Title: nex-2, Annexin in Caenorhabditis elegans

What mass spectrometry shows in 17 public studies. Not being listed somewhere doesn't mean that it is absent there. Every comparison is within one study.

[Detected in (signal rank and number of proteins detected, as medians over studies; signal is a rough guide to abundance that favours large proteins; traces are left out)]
whole animal; #990 of 5500 (2 studies, 980 to 1000)
young adult; #1300 of 5200 (2 studies, 820 to 1800)
whole body; #1600 of 5100 (4 studies, 1000 to 2200)
dauer larva; #1400 of 3100 (1 study)
whole organism; #1800 of 4500 (5 studies, 1200 to 3100)
larva; #2300 of 3300 (1 study)

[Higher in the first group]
single whole adult Caenorhabditis elegans worms | adult day 10 vs adult day 1 | 1.8-fold (n=10)
whole L1 larvae of Caenorhabditis elegans (wild type N2) | UV-B (60 mJ/cm2, 6 h) vs mock treatment | 1.9-fold (n=5)
whole L1 larvae of Caenorhabditis elegans lin-52(n771) mutants | UV-B (60 mJ/cm2, 6 h) vs mock treatment | 1.7-fold (n=5)
insoluble protein aggregates from Caenorhabditis elegans | day 6 vs day 0, wild type | 6-fold (n=3)
whole adult C. elegans worms | day 15 vs day 1 of adulthood, wild type | 1.6-fold (n=4)
whole adult Caenorhabditis elegans worms fed E. coli HT115 | tif-1A RNAi vs control RNAi at adult day 12 | 1.5-fold (n=5)
whole adult Caenorhabditis elegans worms fed E. coli HT115 | adult day 12 vs adult day 2, both control RNAi | 1.8-fold (n=5)

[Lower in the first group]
whole daf-2(e1370) mutant Caenorhabditis elegans larvae | L3 larvae (exiting dauer) vs dauer larvae | 4.9-fold (n=3)